Title: Hordeum vulgare A0A287PV69 (Uncharacterized protein)

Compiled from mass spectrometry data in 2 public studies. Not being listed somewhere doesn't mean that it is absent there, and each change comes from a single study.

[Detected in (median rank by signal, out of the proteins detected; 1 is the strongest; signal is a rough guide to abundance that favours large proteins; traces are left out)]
- shoot | no. 610 of 1800 (1 study)
- root | no. 910 of 1900 (1 study)
- root tip | no. 1900 of 3900 (1 study)

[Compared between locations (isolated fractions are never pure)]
- shoot vs root, untreated, in Hordeum vulgare: 2x higher (n=3)